## 409384 Heat shock protein 60A in Apis mellifera [A0A7M7R753]

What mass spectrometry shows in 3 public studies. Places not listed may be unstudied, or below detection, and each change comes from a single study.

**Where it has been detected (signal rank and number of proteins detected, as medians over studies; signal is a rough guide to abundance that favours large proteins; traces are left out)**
• sperm	rank 37 of 3400 (1 study)
• whole body	rank 35 of 1700 (1 study)
• venom	rank 170 of 450 (1 study)